## Hopene-associated glycosyltransferase HpnB (ZMO0868) in Zymomonas mobilis

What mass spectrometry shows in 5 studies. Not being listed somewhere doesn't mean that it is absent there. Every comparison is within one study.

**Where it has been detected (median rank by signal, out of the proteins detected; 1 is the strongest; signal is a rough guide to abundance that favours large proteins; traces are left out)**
* cultured cells: rank 1100 of 1600 (2 studies, 1100 to 1200)

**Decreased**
* cell pellets of Zymomonas mobilis ZM4 expressing Caulobacter crescentus glycosyl hydrolase GH3 | cellobiose-adapted growth vs glucose growth | 6.9x (n=3)
* cell pellets of Zymomonas mobilis ZM4 expressing Caulobacter crescentus glycosyl hydrolase GH3 | sucrose-adapted growth vs glucose growth | 3.6x (n=3)
* Zymomonas mobilis ZM4 cells grown in rich medium with glucose | aerobic vs anaerobic growth, rich medium, growth phase | 3.7x (n=3)
* Zymomonas mobilis ZM4 cells grown in rich medium with glucose | aerobic vs anaerobic growth, rich medium, stationary phase | quantified only in RMG anaerobic stationary (n=3)
* anaerobic minimal-medium cultures of Zymomonas mobilis ZM4 grown on glucose | 6 h vs first sample during ammonium-limited shift to N2 fixation | 2.5x (n=3)
* Zymomonas mobilis ZM4 cultures grown anaerobically | 25% hydrolysate vs minimal medium | 1.6x (n=3)
* Zymomonas mobilis ZM4 cultures grown anaerobically | 50% hydrolysate vs minimal medium | 1.6x (n=3)
* Zymomonas mobilis ZM4 cultures grown anaerobically | 100% hydrolysate vs minimal medium | 2.4x (n=3)
* Zymomonas mobilis ZM4 cultures grown anaerobically | 0.1 M isobutanol vs untreated minimal medium | 1.8x (n=4)
* Zymomonas mobilis ZM4 cultures grown anaerobically | 0.15 M isobutanol vs untreated minimal medium | 5.3x (n=4)